**Proteins co-purifying with HA-tagged NDUFAF5 from cultured human cells**

NDUFAF5 is a mitochondrial assembly factor for respiratory complex I (NADH:ubiquinone oxidoreductase). It hydroxylates an arginine residue on the core subunit NDUFS7 early in the assembly of the enzyme. Human cells overexpressing HA-tagged NDUFAF5 were subjected to anti-HA affinity purification, and mock cells lacking the tagged protein were processed the same way as background controls.

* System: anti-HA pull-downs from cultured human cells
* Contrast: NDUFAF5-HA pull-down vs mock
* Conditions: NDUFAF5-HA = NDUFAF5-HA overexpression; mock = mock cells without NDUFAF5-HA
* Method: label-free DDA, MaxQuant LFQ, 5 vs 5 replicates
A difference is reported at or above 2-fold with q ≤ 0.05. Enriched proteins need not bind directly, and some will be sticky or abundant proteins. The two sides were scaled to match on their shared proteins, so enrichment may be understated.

Of 520 proteins tested, 31 were enriched.

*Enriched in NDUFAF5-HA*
* NDUFAF5 Arginine-hydroxylase NDUFAF5, mitochondrial [Q5TEU4] | 28-fold, 5/5 agree

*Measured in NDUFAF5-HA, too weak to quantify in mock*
* NDUFAB1 Acyl carrier protein, mitochondrial [O14561] | 5/5 replicates
* NDUFS7 NADH dehydrogenase [ubiquinone] iron-sulfur protein 7, mitochondrial [O75251] | 5/5 replicates
* PYURF Protein preY, mitochondrial [Q96I23] | 5/5 replicates
* SNRPE Small nuclear ribonucleoprotein E [P62304] | 5/5 replicates
* MRPS2 Small ribosomal subunit protein uS2m [Q9Y399] | 5/5 replicates
* NDUFS3 NADH dehydrogenase [ubiquinone] iron-sulfur protein 3, mitochondrial [O75489] | 5/5 replicates
* RPL26L1 Ribosomal protein uL24-like [Q9UNX3] | 5/5 replicates
* SNRPD1 Small nuclear ribonucleoprotein Sm D1 [P62314] | 5/5 replicates
* RTCA RNA 3'-terminal phosphate cyclase [O00442] | 5/5 replicates
* MEPCE 7SK snRNA methylphosphate capping enzyme [Q7L2J0] | 5/5 replicates
* WDR82 WD repeat-containing protein 82 [Q6UXN9] | 5/5 replicates
* EEF1E1 Eukaryotic translation elongation factor 1 epsilon-1 [O43324] | 5/5 replicates
* PRMT5 Protein arginine N-methyltransferase 5 [O14744] | 5/5 replicates
* TXN Thioredoxin [P10599] | 5/5 replicates
* NDUFS2 NADH dehydrogenase [ubiquinone] iron-sulfur protein 2, mitochondrial [O75306] | 5/5 replicates
* ATP5PB ATP synthase peripheral stalk subunit b, mitochondrial [P24539] | 5/5 replicates
* ATP5ME ATP synthase F(0) complex subunit e, mitochondrial [P56385] | 4/5 replicates
* NDUFAF8 NADH dehydrogenase [ubiquinone] 1 alpha subcomplex assembly factor 8 [A1L188] | 5/5 replicates
* MRPS31 Small ribosomal subunit protein mS31 [Q92665] | 5/5 replicates
* FAM98B Protein FAM98B [Q52LJ0] | 5/5 replicates
* GLUD1/GLUD2 Glutamate dehydrogenase 1, mitochondrial [P00367] | 5/5 replicates
* CYC1 Cytochrome c1, heme protein, mitochondrial [P08574] | 5/5 replicates
* UQCRC2 Cytochrome b-c1 complex subunit 2, mitochondrial [P22695] | 5/5 replicates
* TRA2A Transformer-2 protein homolog alpha [Q13595] | 5/5 replicates
* SEC61A1/SEC61A2 Protein transport protein Sec61 subunit alpha isoform 1 [P61619] | 5/5 replicates
* TARS1 Threonine--tRNA ligase 1, cytoplasmic [P26639] | 5/5 replicates
* CCDC47 PAT complex subunit CCDC47 [Q96A33] | 5/5 replicates
* RUVBL2 RuvB-like 2 [Q9Y230] | 5/5 replicates
* RBBP7 Histone-binding protein RBBP7 [Q16576] | 5/5 replicates
* NACA Nascent polypeptide-associated complex subunit alpha, muscle-specific form [E9PAV3] | 4/5 replicates

Alongside the bait, the most enriched proteins include the early-assembling complex I subunits NDUFS7 and NDUFS3, the mitochondrial acyl carrier protein NDUFAB1 and PYURF, which fits a role in the initial stage of complex I assembly. None of these were detected in the mock purifications. Several nuclear proteins, such as Sm spliceosome proteins, PRMT5 and RBBP7, also appear only with the bait, and they may reflect nonspecific binding rather than true partners of a mitochondrial protein.